TRP4 (Anthranilate phosphoribosyltransferase) in Saccharomyces cerevisiae

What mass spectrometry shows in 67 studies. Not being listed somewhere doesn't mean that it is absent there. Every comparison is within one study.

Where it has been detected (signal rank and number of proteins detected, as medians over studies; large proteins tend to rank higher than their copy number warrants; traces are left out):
* cultured cells: #1200 of 3400 (64 studies, middle half 960 to 1700)

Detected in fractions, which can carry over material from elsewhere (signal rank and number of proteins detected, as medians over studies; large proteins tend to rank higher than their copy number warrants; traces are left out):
* cultured cells, crude membranes: #620 of 3500 (1 study)
* cultured cells, cytosol: #700 of 2600 (1 study)

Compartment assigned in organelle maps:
* cytosol: yeast cells

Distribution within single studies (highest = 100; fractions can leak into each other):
* fractions of cultured cells: crude membranes 100, whole 74, ER membranes, Rtn1 immunoisolation 34, carbonate-washed membranes 12
* fractions of cultured cells: cytosol 100, 78,000 g pellet 34, 24,000 g pellet 31, 3,000 g pellet 29, down to 6,000 g pellet 24

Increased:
* desiccated and rehydrated soluble fraction vs total lysate — clarified lysate of Saccharomyces cerevisiae BY4742 cells from log-phase culture — 1.6× (n=3)

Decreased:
* tunicamycin (4 h) vs untreated — wild-type Saccharomyces cerevisiae cells grown in SCD medium — 1.8× (n=4)
* two-compartment scale-down system with glucose gradients vs single well-mixed chemostat — glucose-limited chemostat cultures of Saccharomyces cerevisiae CEN.PK113-7D — 1.9× (n=18)
* ethanol vs glucose as carbon source, wild type — Saccharomyces cerevisiae cells — 1.6× (n=4)

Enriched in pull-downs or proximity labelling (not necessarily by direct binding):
* GFP-Sgt1 pull-down vs GFP alone, at 30 °C — anti-GFP pull-downs from Saccharomyces cerevisiae cells expressing GFP or GFP-Sgt1 — 2.4× (n=4)
* GFP-Sgt1 pull-down vs GFP alone, after heat shock at 42 °C for 30 min — anti-GFP pull-downs from Saccharomyces cerevisiae cells expressing GFP or GFP-Sgt1 — 3.7× (n=4)
* ALFA-tagged Lcb1 lacking transmembrane helix 1 pull-down vs untagged control pull-down — anti-ALFA pull-downs from Saccharomyces cerevisiae cells — 2.1× (n=3)

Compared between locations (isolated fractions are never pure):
* Elo3-isolated ER membranes vs whole cell lysate — Saccharomyces cerevisiae cells expressing Elo3 bait grown in SCD complete medium — 2.8× lower (n=3)
* Rtn1-isolated ER membranes vs whole cell lysate — Saccharomyces cerevisiae cells expressing Rtn1 bait grown in SCD complete medium — 2.8× lower (n=3)